# CSN1S2 Alpha-S2-casein in Bos taurus

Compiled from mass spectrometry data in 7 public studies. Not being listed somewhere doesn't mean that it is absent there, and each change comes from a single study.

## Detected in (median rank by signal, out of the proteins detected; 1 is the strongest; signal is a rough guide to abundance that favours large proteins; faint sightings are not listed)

Brie cheese (microbial community with Bos taurus) | no. 1 of 1400 (1 study)
yogurt (microbial community with Bos taurus) | no. 1 of 580 (1 study)
milk (Bos mutus with Bos taurus) | no. 1 of 410 (1 study)
cottage cheese (microbial community with Bos taurus) | no. 2 of 700 (1 study)
sour cream (microbial community with Bos taurus) | no. 2 of 400 (1 study)
milk | no. 3 of 400 (3 studies, 1 to 3)
kefir (microbial community with Bos taurus) | no. 3 of 390 (1 study)
peripheral blood lymphocytes | no. 680 of 1900 (1 study)
kidney | no. 1600 of 5200 (1 study)

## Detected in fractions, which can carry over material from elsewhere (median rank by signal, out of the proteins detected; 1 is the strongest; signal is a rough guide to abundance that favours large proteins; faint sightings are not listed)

infant formula, extracellular vesicles | no. 10 of 480 (1 study)
milk, extracellular vesicles | no. 10 of 500 (2 studies, 6 to 15)

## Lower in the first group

skimmed milk of mid-lactation Holstein cows; 5 days of high-intensity feed restriction vs before restriction: 1.9× (n=8)